## Gpr68 (G-protein coupled receptor 68), Mus musculus

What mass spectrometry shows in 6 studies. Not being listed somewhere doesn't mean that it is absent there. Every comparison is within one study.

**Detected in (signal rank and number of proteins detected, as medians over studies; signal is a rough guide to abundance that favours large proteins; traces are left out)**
• Th2 cells  no. 4000 of 7200 (1 study)
• CD8 T cells  no. 4200 of 6700 (3 studies, 3000 to 4300)

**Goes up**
• CD3/CD28 activation for 24 h vs non-stimulated, empty vector — primary CD4+ T cells from mice transduced with an empty vector — 1.8-fold (n=4)
• CD3/CD28 activation for 48 h vs non-stimulated, empty vector — primary CD4+ T cells from mice transduced with an empty vector — 2.2-fold (n=4)

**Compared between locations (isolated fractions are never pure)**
• TIS vs parental cell lysate — Mus musculus T-cell blasts — quantified only in CD8 TIS (n=3)
• exosomes vs parental cell lysate — Mus musculus T-cell blasts — quantified only in CD8 exosomes (n=3)